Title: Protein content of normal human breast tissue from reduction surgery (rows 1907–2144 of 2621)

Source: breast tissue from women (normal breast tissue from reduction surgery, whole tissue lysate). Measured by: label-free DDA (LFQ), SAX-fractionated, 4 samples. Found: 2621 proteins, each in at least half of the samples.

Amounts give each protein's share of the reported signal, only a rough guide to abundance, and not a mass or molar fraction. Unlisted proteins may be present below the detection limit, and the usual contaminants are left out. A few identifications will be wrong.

* MMP14 Matrix metalloproteinase-14 [P50281] [8.7 ppm, detected in 3 of 4]
* DARS2 Aspartate--tRNA ligase, mitochondrial [Q6PI48] [8.6 ppm, detected in 3 of 4]
* KLC1 Kinesin light chain 1 [Q07866] [8.6 ppm, detected in 3 of 4]
* CCAR1 Cell division cycle and apoptosis regulator protein 1 [Q8IX12] [8.6 ppm]
* LARP1 La-related protein 1 [Q6PKG0] [8.6 ppm, detected in 3 of 4]
* SLC1A5 Neutral amino acid transporter B(0) [Q15758] [8.6 ppm, detected in 3 of 4]
* LRBA Lipopolysaccharide-responsive and beige-like anchor protein [P50851] [8.6 ppm, detected in 3 of 4]
* XPO7 Exportin-7 [Q9UIA9] [8.5 ppm]
* TIPRL TIP41-like protein [O75663] [8.5 ppm, detected in 2 of 4]
* CIRBP Cold-inducible RNA-binding protein [Q14011] [8.5 ppm, detected in 3 of 4]
* SEC23B Protein transport protein Sec23B [Q15437] [8.5 ppm, detected in 2 of 4]
* DHRS1 Dehydrogenase/reductase SDR family member 1 [Q96LJ7] [8.5 ppm, detected in 3 of 4]
* NME3 Nucleoside diphosphate kinase 3 [Q13232] [8.5 ppm, detected in 3 of 4]
* IGLV3-19 Immunoglobulin lambda variable 3-19 [P01714] [8.5 ppm, detected in 3 of 4]
* XRN2 5'-3' exoribonuclease 2 [Q9H0D6] [8.5 ppm, detected in 2 of 4]
* PTGFRN Prostaglandin F2 receptor negative regulator [Q9P2B2] [8.4 ppm, detected in 2 of 4]
* MYH1 Myosin-1 [P12882] [8.4 ppm, detected in 2 of 4]
* CMA1 Chymase [P23946] [8.4 ppm]
* AP3S1 AP-3 complex subunit sigma-1 [Q92572] [8.4 ppm, detected in 3 of 4]
* UACA Uveal autoantigen with coiled-coil domains and ankyrin repeats [Q9BZF9] [8.4 ppm, detected in 3 of 4]
* CHP1 Calcineurin B homologous protein 1 [Q99653] [8.4 ppm]
* SKIC2 Superkiller complex protein 2 [Q15477] [8.3 ppm]
* RANBP2 E3 SUMO-protein ligase RanBP2 [P49792] [8.3 ppm]
* BAG3 BAG family molecular chaperone regulator 3 [O95817] [8.3 ppm, detected in 3 of 4]
* ACTL6A Actin-like protein 6A [O96019] [8.3 ppm, detected in 2 of 4]
* PROM1 Prominin-1 [O43490] [8.3 ppm, detected in 2 of 4]
* SRP54 Signal recognition particle subunit SRP54 [P61011] [8.3 ppm, detected in 3 of 4]
* THOP1 Thimet oligopeptidase [P52888] [8.3 ppm]
* PDAP1 28 kDa heat- and acid-stable phosphoprotein [Q13442] [8.3 ppm, detected in 3 of 4]
* VPS16 Vacuolar protein sorting-associated protein 16 homolog [Q9H269] [8.2 ppm, detected in 3 of 4]
* RAB3GAP2 Rab3 GTPase-activating protein non-catalytic subunit [Q9H2M9] [8.2 ppm]
* UBA6 Ubiquitin-like modifier-activating enzyme 6 [A0AVT1] [8.2 ppm, detected in 3 of 4]
* CDK5RAP3 CDK5 regulatory subunit-associated protein 3 [Q96JB5] [8.2 ppm]
* CARHSP1 Calcium-regulated heat-stable protein 1 [Q9Y2V2] [8.2 ppm, detected in 3 of 4]
* DMD Dystrophin [P11532] [8.1 ppm, detected in 3 of 4]
* DLG1 Disks large homolog 1 [Q12959] [8.1 ppm]
* RBMS1 RNA-binding motif, single-stranded-interacting protein 1 [P29558] [8.1 ppm, detected in 2 of 4]
* SYNE2 Nesprin-2 [Q8WXH0] [8.1 ppm]
* LIN7C Protein lin-7 homolog C [Q9NUP9] [8.1 ppm, detected in 3 of 4]
* SPAG9 C-Jun-amino-terminal kinase-interacting protein 4 [O60271] [8.1 ppm, detected in 3 of 4]
* UAP1 UDP-N-acetylhexosamine pyrophosphorylase [Q16222] [8.1 ppm]
* KLK14 Kallikrein-14 [Q9P0G3] [8.1 ppm, detected in 2 of 4]
* AOC1 Diamine oxidase [copper-containing] [P19801] [8.1 ppm, detected in 2 of 4]
* NDUFS7 NADH dehydrogenase [ubiquinone] iron-sulfur protein 7, mitochondrial [O75251] [8.1 ppm]
* CTSA Lysosomal protective protein [P10619] [8 ppm]
* DNAJC3 DnaJ homolog subfamily C member 3 [Q13217] [8 ppm]
* TSG101 Tumor susceptibility gene 101 protein [Q99816] [8 ppm, detected in 3 of 4]
* PNPT1 Polyribonucleotide nucleotidyltransferase 1, mitochondrial [Q8TCS8] [8 ppm]
* GCDH Glutaryl-CoA dehydrogenase, mitochondrial [Q92947] [8 ppm]
* ACOX1 Peroxisomal acyl-coenzyme A oxidase 1 [Q15067] [8 ppm, detected in 2 of 4]
* APBB1IP Amyloid beta A4 precursor protein-binding family B member 1-interacting protein [Q7Z5R6] [7.9 ppm, detected in 3 of 4]
* NUP133 Nuclear pore complex protein Nup133 [Q8WUM0] [7.9 ppm, detected in 2 of 4]
* APP Amyloid-beta precursor protein [P05067] [7.9 ppm, detected in 2 of 4]
* IAH1 Isoamyl acetate-hydrolyzing esterase 1 homolog [Q2TAA2] [7.9 ppm]
* UBE2O (E3-independent) E2 ubiquitin-conjugating enzyme [Q9C0C9] [7.9 ppm, detected in 3 of 4]
* IGLV8-61 Immunoglobulin lambda variable 8-61 [A0A075B6I0] [7.9 ppm, detected in 3 of 4]
* SNTB1 Beta-1-syntrophin [Q13884] [7.9 ppm]
* BCAP29 B-cell receptor-associated protein 29 [Q9UHQ4] [7.9 ppm, detected in 3 of 4]
* ATG7 Ubiquitin-like modifier-activating enzyme ATG7 [O95352] [7.9 ppm]
* TBCD Tubulin-specific chaperone D [Q9BTW9] [7.8 ppm, detected in 3 of 4]
* HS1BP3 HCLS1-binding protein 3 [Q53T59] [7.8 ppm, detected in 3 of 4]
* DDRGK1 DDRGK domain-containing protein 1 [Q96HY6] [7.8 ppm, detected in 3 of 4]
* EIF2A Eukaryotic translation initiation factor 2A [Q9BY44] [7.8 ppm, detected in 3 of 4]
* ALDH1L2 Mitochondrial 10-formyltetrahydrofolate dehydrogenase [Q3SY69] [7.8 ppm, detected in 3 of 4]
* HINT3 Adenosine 5'-monophosphoramidase HINT3 [Q9NQE9] [7.8 ppm, detected in 3 of 4]
* IARS1 Isoleucine--tRNA ligase, cytoplasmic [P41252] [7.8 ppm]
* PYCR2 Pyrroline-5-carboxylate reductase 2 [Q96C36] [7.8 ppm, detected in 3 of 4]
* DPM1 Dolichol-phosphate mannosyltransferase subunit 1 [O60762] [7.8 ppm, detected in 3 of 4]
* ALOX5 Polyunsaturated fatty acid 5-lipoxygenase [P09917] [7.7 ppm, detected in 3 of 4]
* RPE/RPEL1 Ribulose-phosphate 3-epimerase [Q96AT9] [7.7 ppm, detected in 2 of 4]
* ARFIP1 Arfaptin-1 [P53367] [7.7 ppm]
* TBL2 Transducin beta-like protein 2 [Q9Y4P3] [7.7 ppm]
* PARP10 Protein mono-ADP-ribosyltransferase PARP10 [Q53GL7] [7.7 ppm, detected in 3 of 4]
* LGMN Legumain [Q99538] [7.6 ppm, detected in 2 of 4]
* AP1G1 AP-1 complex subunit gamma-1 [O43747] [7.6 ppm, detected in 3 of 4]
* ERMP1 Endoplasmic reticulum metallopeptidase 1 [Q7Z2K6] [7.6 ppm, detected in 3 of 4]
* AIDA Axin interactor, dorsalization-associated protein [Q96BJ3] [7.6 ppm]
* TIMM44 Mitochondrial import inner membrane translocase subunit TIM44 [O43615] [7.6 ppm, detected in 2 of 4]
* UBTF Nucleolar transcription factor 1 [P17480] [7.6 ppm, detected in 3 of 4]
* NUP107 Nuclear pore complex protein Nup107 [P57740] [7.6 ppm]
* QNG1 Queuosine 5'-phosphate N-glycosylase/hydrolase [Q5T6V5] [7.6 ppm]
* VPS4A Vacuolar protein sorting-associated protein 4A [Q9UN37] [7.5 ppm, detected in 3 of 4]
* TMED5 Transmembrane emp24 domain-containing protein 5 [Q9Y3A6] [7.5 ppm]
* LDHD Probable D-lactate dehydrogenase, mitochondrial [Q86WU2] [7.5 ppm]
* GAPVD1 GTPase-activating protein and VPS9 domain-containing protein 1 [Q14C86] [7.5 ppm, detected in 3 of 4]
* MECP2 Methyl-CpG-binding protein 2 [P51608] [7.4 ppm]
* NDUFA12 NADH dehydrogenase [ubiquinone] 1 alpha subcomplex subunit 12 [Q9UI09] [7.4 ppm]
* PAFAH1B3 Platelet-activating factor acetylhydrolase IB subunit alpha1 [Q15102] [7.4 ppm, detected in 2 of 4]
* ABCF3 ATP-binding cassette sub-family F member 3 [Q9NUQ8] [7.4 ppm, detected in 3 of 4]
* TP53I3 Quinone oxidoreductase PIG3 [Q53FA7] [7.4 ppm]
* SRP68 Signal recognition particle subunit SRP68 [Q9UHB9] [7.4 ppm, detected in 3 of 4]
* SYAP1 Synapse-associated protein 1 [Q96A49] [7.4 ppm, detected in 3 of 4]
* PPIL3 Peptidyl-prolyl cis-trans isomerase-like 3 [Q9H2H8] [7.4 ppm, detected in 2 of 4]
* SKIC8 Superkiller complex protein 8 [Q9GZS3] [7.3 ppm, detected in 2 of 4]
* BCLAF1 Bcl-2-associated transcription factor 1 [Q9NYF8] [7.3 ppm, detected in 3 of 4]
* EML3 Echinoderm microtubule-associated protein-like 3 [Q32P44] [7.2 ppm]
* UBQLN1 Ubiquilin-1 [Q9UMX0] [7.2 ppm, detected in 2 of 4]
* ARF5 ADP-ribosylation factor 5 [P84085] [7.2 ppm, detected in 3 of 4]
* LPL Lipoprotein lipase [P06858] [7.2 ppm, detected in 2 of 4]
* TBC1D15 TBC1 domain family member 15 [Q8TC07] [7.2 ppm]
* PSAT1 Phosphoserine aminotransferase [Q9Y617] [7.2 ppm]
* NDUFB6 NADH dehydrogenase [ubiquinone] 1 beta subcomplex subunit 6 [O95139] [7.2 ppm, detected in 2 of 4]
* HIP1 Huntingtin-interacting protein 1 [O00291] [7.2 ppm, detected in 3 of 4]
* MECR Enoyl-[acyl-carrier-protein] reductase, mitochondrial [Q9BV79] [7.2 ppm]
* DGLUCY D-glutamate cyclase, mitochondrial [Q7Z3D6] [7.2 ppm, detected in 2 of 4]
* EEF1E1 Eukaryotic translation elongation factor 1 epsilon-1 [O43324] [7.2 ppm]
* SEC16A Protein transport protein Sec16A [O15027] [7.2 ppm, detected in 3 of 4]
* NDUFA11 NADH dehydrogenase [ubiquinone] 1 alpha subcomplex subunit 11 [Q86Y39] [7.1 ppm, detected in 2 of 4]
* STK38 Serine/threonine-protein kinase 38 [Q15208] [7.1 ppm, detected in 3 of 4]
* CAPRIN1 Caprin-1 [Q14444] [7.1 ppm, detected in 2 of 4]
* PTBP3 Polypyrimidine tract-binding protein 3 [O95758] [7.1 ppm, detected in 2 of 4]
* AGRN Agrin [O00468] [7.1 ppm]
* PNPO Pyridoxine-5'-phosphate oxidase [Q9NVS9] [7.1 ppm, detected in 3 of 4]
* PHYHD1 Phytanoyl-CoA dioxygenase domain-containing protein 1 [Q5SRE7] [7 ppm, detected in 3 of 4]
* POLR2H DNA-directed RNA polymerases I, II, and III subunit RPABC3 [P52434] [7 ppm, detected in 3 of 4]
* CSDE1 Cold shock domain-containing protein E1 [O75534] [7 ppm, detected in 3 of 4]
* KRT18 Keratin, type I cytoskeletal 18 [P05783] [7 ppm]
* BAG5 BAG family molecular chaperone regulator 5 [Q9UL15] [7 ppm, detected in 2 of 4]
* G3BP1 Ras GTPase-activating protein-binding protein 1 [Q13283] [7 ppm]
* SDCBP Syntenin-1 [O00560] [7 ppm]
* CMAS N-acylneuraminate cytidylyltransferase [Q8NFW8] [6.9 ppm, detected in 2 of 4]
* PMVK Phosphomevalonate kinase [Q15126] [6.9 ppm, detected in 3 of 4]
* PTPRC Receptor-type tyrosine-protein phosphatase C [P08575] [6.9 ppm, detected in 3 of 4]
* NEK7 Serine/threonine-protein kinase Nek7 [Q8TDX7] [6.9 ppm]
* TM9SF2 Transmembrane 9 superfamily member 2 [Q99805] [6.9 ppm, detected in 3 of 4]
* CYB5R2 NADH-cytochrome b5 reductase 2 [Q6BCY4] [6.9 ppm, detected in 2 of 4]
* SUOX Sulfite oxidase, mitochondrial [P51687] [6.9 ppm]
* DBT Lipoamide acyltransferase component of branched-chain alpha-keto acid dehydrogenase complex, mitochondrial [P11182] [6.9 ppm, detected in 2 of 4]
* WASF2 Actin-binding protein WASF2 [Q9Y6W5] [6.9 ppm]
* TSNAX Translin-associated protein X [Q99598] [6.8 ppm, detected in 2 of 4]
* EPS15L1 Epidermal growth factor receptor substrate 15-like 1 [Q9UBC2] [6.8 ppm]
* KIAA1217 Sickle tail protein homolog [Q5T5P2] [6.8 ppm]
* FUCA1 Tissue alpha-L-fucosidase [P04066] [6.8 ppm]
* PSMD9 26S proteasome non-ATPase regulatory subunit 9 [O00233] [6.7 ppm]
* RBM12 RNA-binding protein 12 [Q9NTZ6] [6.7 ppm, detected in 2 of 4]
* ADK Adenosine kinase [P55263] [6.7 ppm, detected in 2 of 4]
* PXDN Peroxidasin homolog [Q92626] [6.7 ppm]
* DHCR7 7-dehydrocholesterol reductase [Q9UBM7] [6.7 ppm, detected in 2 of 4]
* AMDHD2 N-acetylglucosamine-6-phosphate deacetylase [Q9Y303] [6.7 ppm, detected in 3 of 4]
* GMFG Glia maturation factor gamma [O60234] [6.7 ppm]
* GBF1 Golgi-specific brefeldin A-resistance guanine nucleotide exchange factor 1 [Q92538] [6.6 ppm, detected in 3 of 4]
* RCN3 Reticulocalbin-3 [Q96D15] [6.6 ppm, detected in 3 of 4]
* ALOX5AP Arachidonate 5-lipoxygenase-activating protein [P20292] [6.6 ppm, detected in 3 of 4]
* PAXX Protein PAXX [Q9BUH6] [6.6 ppm, detected in 2 of 4]
* VAC14 Protein VAC14 homolog [Q08AM6] [6.6 ppm, detected in 2 of 4]
* CHMP6 Charged multivesicular body protein 6 [Q96FZ7] [6.6 ppm, detected in 3 of 4]
* SEPTIN10 Septin-10 [Q9P0V9] [6.5 ppm, detected in 3 of 4]
* ECPAS Proteasome adapter and scaffold protein ECM29 [Q5VYK3] [6.5 ppm]
* MARCKS Myristoylated alanine-rich C-kinase substrate [P29966] [6.5 ppm]
* CSNK2B Casein kinase II subunit beta [P67870] [6.5 ppm, detected in 3 of 4]
* NUCB2 Nucleobindin-2 [P80303] [6.5 ppm]
* CTSH Pro-cathepsin H [P09668] [6.5 ppm, detected in 3 of 4]
* WDR77 Methylosome protein WDR77 [Q9BQA1] [6.5 ppm, detected in 3 of 4]
* SCRIB Protein scribble homolog [Q14160] [6.5 ppm, detected in 3 of 4]
* STXBP1 Syntaxin-binding protein 1 [P61764] [6.5 ppm, detected in 3 of 4]
* IRGQ Immunity-related GTPase family Q protein [Q8WZA9] [6.5 ppm, detected in 3 of 4]
* ISG15 Ubiquitin-like protein ISG15 [P05161] [6.4 ppm, detected in 2 of 4]
* DCLK1 Serine/threonine-protein kinase DCLK1 [O15075] [6.4 ppm, detected in 3 of 4]
* CD109 CD109 antigen [Q6YHK3] [6.4 ppm]
* SPTBN2 Spectrin beta chain, non-erythrocytic 2 [O15020] [6.4 ppm, detected in 2 of 4]
* BAG2 BAG family molecular chaperone regulator 2 [O95816] [6.4 ppm, detected in 3 of 4]
* ARL6IP1 ADP-ribosylation factor-like protein 6-interacting protein 1 [Q15041] [6.4 ppm]
* ITSN1 Intersectin-1 [Q15811] [6.4 ppm, detected in 3 of 4]
* NUDCD2 NudC domain-containing protein 2 [Q8WVJ2] [6.4 ppm]
* AFDN Afadin [P55196] [6.4 ppm]
* ARHGEF6 Rho guanine nucleotide exchange factor 6 [Q15052] [6.3 ppm, detected in 3 of 4]
* SSRP1 FACT complex subunit SSRP1 [Q08945] [6.3 ppm, detected in 2 of 4]
* FDXR NADPH:adrenodoxin oxidoreductase, mitochondrial [P22570] [6.3 ppm, detected in 3 of 4]
* STX8 Syntaxin-8 [Q9UNK0] [6.3 ppm, detected in 2 of 4]
* APOL2 Apolipoprotein L2 [Q9BQE5] [6.3 ppm, detected in 2 of 4]
* HTRA2 Serine protease HTRA2, mitochondrial [O43464] [6.3 ppm]
* IMPA1 Inositol monophosphatase 1 [P29218] [6.2 ppm]
* PSMF1 Proteasome inhibitor PI31 subunit [Q92530] [6.2 ppm, detected in 2 of 4]
* SVIL Supervillin [O95425] [6.2 ppm]
* VPS26C Vacuolar protein sorting-associated protein 26C [O14972] [6.2 ppm, detected in 3 of 4]
* PPM1G Protein phosphatase 1G [O15355] [6.2 ppm, detected in 2 of 4]
* ACOT7 Cytosolic acyl coenzyme A thioester hydrolase [O00154] [6.2 ppm, detected in 3 of 4]
* ANXA8L1 Annexin A8-like protein 1 [Q5VT79] [6.2 ppm, detected in 2 of 4]
* FNDC1 Fibronectin type III domain-containing protein 1 [Q4ZHG4] [6.2 ppm, detected in 3 of 4]
* CPXM1 Probable carboxypeptidase X1 [Q96SM3] [6.2 ppm, detected in 2 of 4]
* ACAD11 Acyl-CoA dehydrogenase family member 11 [Q709F0] [6.2 ppm]
* RPL21 Large ribosomal subunit protein eL21 [P46778] [6.1 ppm, detected in 2 of 4]
* DCTN3 Dynactin subunit 3 [O75935] [6.1 ppm, detected in 3 of 4]
* PDE4DIP Myomegalin [Q5VU43] [6.1 ppm, detected in 2 of 4]
* ATG9A Autophagy-related protein 9A [Q7Z3C6] [6.1 ppm, detected in 2 of 4]
* SORBS2 Sorbin and SH3 domain-containing protein 2 [O94875] [6.1 ppm]
* CDK5 Cyclin-dependent kinase 5 [Q00535] [6.1 ppm, detected in 3 of 4]
* GIPC1 PDZ domain-containing protein GIPC1 [O14908] [6.1 ppm, detected in 3 of 4]
* PIP4K2A Phosphatidylinositol 5-phosphate 4-kinase type-2 alpha [P48426] [6.1 ppm, detected in 2 of 4]
* PMPCB Mitochondrial-processing peptidase subunit beta [O75439] [6.1 ppm]
* CLIC3 Chloride intracellular channel protein 3 [O95833] [6 ppm, detected in 2 of 4]
* ACAP2 Arf-GAP with coiled-coil, ANK repeat and PH domain-containing protein 2 [Q15057] [6 ppm, detected in 2 of 4]
* AGL Glycogen debranching enzyme [P35573] [6 ppm]
* STXBP3 Syntaxin-binding protein 3 [O00186] [6 ppm]
* CLPTM1 Putative lipid scramblase CLPTM1 [O96005] [6 ppm, detected in 3 of 4]
* EIF4B Eukaryotic translation initiation factor 4B [P23588] [6 ppm, detected in 3 of 4]
* IGLV1-51 Immunoglobulin lambda variable 1-51 [P01701] [5.9 ppm, detected in 2 of 4]
* KPNA3 Importin subunit alpha-4 [O00505] [5.9 ppm]
* MGST2 Microsomal glutathione S-transferase 2 [Q99735] [5.9 ppm, detected in 2 of 4]
* LIMCH1 LIM and calponin homology domains-containing protein 1 [Q9UPQ0] [5.9 ppm, detected in 3 of 4]
* NAGA Alpha-N-acetylgalactosaminidase [P17050] [5.9 ppm, detected in 2 of 4]
* THYN1 Thymocyte nuclear protein 1 [Q9P016] [5.8 ppm, detected in 3 of 4]
* COL6A6 Collagen alpha-6(VI) chain [A6NMZ7] [5.8 ppm, detected in 3 of 4]
* STAU1 Double-stranded RNA-binding protein Staufen homolog 1 [O95793] [5.8 ppm]
* MRPS27 Small ribosomal subunit protein mS27 [Q92552] [5.8 ppm, detected in 3 of 4]
* PTK2 Focal adhesion kinase 1 [Q05397] [5.8 ppm]
* ATP6V0D1 V-type proton ATPase subunit d 1 [P61421] [5.7 ppm, detected in 2 of 4]
* ATP13A1 Endoplasmic reticulum transmembrane helix translocase [Q9HD20] [5.7 ppm, detected in 2 of 4]
* PAPSS2 Bifunctional 3'-phosphoadenosine 5'-phosphosulfate synthase 2 [O95340] [5.7 ppm, detected in 3 of 4]
* TOP2B DNA topoisomerase 2-beta [Q02880] [5.7 ppm]
* VPS52 Vacuolar protein sorting-associated protein 52 homolog [Q8N1B4] [5.7 ppm, detected in 3 of 4]
* PTER N-acetyltaurine hydrolase [Q96BW5] [5.7 ppm, detected in 2 of 4]
* ZC3H15 Zinc finger CCCH domain-containing protein 15 [Q8WU90] [5.7 ppm, detected in 2 of 4]
* QKI KH domain-containing RNA-binding protein QKI [Q96PU8] [5.7 ppm, detected in 3 of 4]
* TMED1 Transmembrane emp24 domain-containing protein 1 [Q13445] [5.7 ppm, detected in 3 of 4]
* IL16 Pro-interleukin-16 [Q14005] [5.6 ppm, detected in 2 of 4]
* MAVS Mitochondrial antiviral-signaling protein [Q7Z434] [5.6 ppm]
* ITGAM Integrin alpha-M [P11215] [5.6 ppm, detected in 3 of 4]
* TP53BP1 TP53-binding protein 1 [Q12888] [5.6 ppm]
* ABCA8 ABC-type organic anion transporter ABCA8 [O94911] [5.6 ppm, detected in 3 of 4]
* GAK Cyclin-G-associated kinase [O14976] [5.6 ppm, detected in 3 of 4]
* IGSF8 Immunoglobulin superfamily member 8 [Q969P0] [5.6 ppm]
* USP24 Ubiquitin carboxyl-terminal hydrolase 24 [Q9UPU5] [5.6 ppm, detected in 3 of 4]
* VAMP8 Vesicle-associated membrane protein 8 [Q9BV40] [5.6 ppm, detected in 2 of 4]
* PGAM5 Serine/threonine-protein phosphatase PGAM5, mitochondrial [Q96HS1] [5.6 ppm, detected in 3 of 4]
* EML1 Echinoderm microtubule-associated protein-like 1 [O00423] [5.6 ppm]
* TOR1AIP2 Torsin-1A-interacting protein 2 [Q8NFQ8] [5.6 ppm, detected in 3 of 4]
* HNRNPLL Heterogeneous nuclear ribonucleoprotein L-like [Q8WVV9] [5.5 ppm, detected in 2 of 4]
* GLG1 Golgi apparatus protein 1 [Q92896] [5.5 ppm, detected in 3 of 4]
* APOC2 Apolipoprotein C-II [P02655] [5.5 ppm, detected in 2 of 4]
* RNF213 E3 ubiquitin-protein ligase RNF213 [Q63HN8] [5.5 ppm]
* GORASP2 Golgi reassembly-stacking protein 2 [Q9H8Y8] [5.5 ppm, detected in 2 of 4]
* ADISSP Adipose-secreted signaling protein [Q9GZN8] [5.5 ppm, detected in 2 of 4]
* GRPEL1 GrpE protein homolog 1, mitochondrial [Q9HAV7] [5.5 ppm, detected in 2 of 4]
* YAP1 Transcriptional coactivator YAP1 [P46937] [5.4 ppm, detected in 3 of 4]
* EIF2B5 Translation initiation factor eIF2B subunit epsilon [Q13144] [5.4 ppm]
* NCBP1 Nuclear cap-binding protein subunit 1 [Q09161] [5.4 ppm, detected in 3 of 4]
* NUP54 Nucleoporin p54 [Q7Z3B4] [5.4 ppm]